**Oryza sativa Zinc finger BED domain-containing protein RICESLEEPER 2 (Os03g0733400) [Q6AVI0]**

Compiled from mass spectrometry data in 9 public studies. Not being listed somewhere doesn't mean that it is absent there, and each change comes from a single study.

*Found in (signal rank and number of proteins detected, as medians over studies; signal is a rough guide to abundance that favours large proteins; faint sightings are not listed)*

shoot (Oryza sativa with Rhizoctonia solani) — rank 300 of 4300 (1 study)
seedling — rank 330 of 4200 (1 study)
shoot — rank 350 of 4300 (1 study)
leaf — rank 470 of 6200 (5 studies, 260 to 3200)
leaf (Oryza sativa with Magnaporthe oryzae) — rank 460 of 2300 (1 study)
anther — rank 870 of 1700 (1 study)
seed — rank 2200 of 6000 (1 study)

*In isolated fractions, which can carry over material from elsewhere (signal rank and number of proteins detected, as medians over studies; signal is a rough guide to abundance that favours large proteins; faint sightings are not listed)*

chloroplasts, membranes — rank 99 of 440 (1 study)